**Oryza sativa Os04g0402100, Calnexin**

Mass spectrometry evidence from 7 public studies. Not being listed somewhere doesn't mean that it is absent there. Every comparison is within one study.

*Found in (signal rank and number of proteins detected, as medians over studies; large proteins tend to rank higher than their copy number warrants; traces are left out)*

- shoot (Oryza sativa with Rhizoctonia solani): rank 90 of 4300 (1 study)
- shoot: rank 95 of 4300 (1 study)
- seedling: rank 130 of 4200 (1 study)
- leaf: rank 490 of 6800 (4 studies, 360 to 650)

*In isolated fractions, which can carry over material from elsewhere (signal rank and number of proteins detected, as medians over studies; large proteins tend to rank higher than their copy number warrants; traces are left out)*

- shoot, extracellular vesicles (Oryza sativa with Rhizoctonia solani): rank 36 of 3300 (1 study)
- shoot, extracellular vesicles: rank 56 of 3900 (1 study)
- etiolated seedling, plasma membrane: rank 110 of 1500 (1 study)
- leaf, plasma membrane: rank 180 of 2000 (1 study)
- leaf sheath, plasma membrane: rank 260 of 1900 (1 study)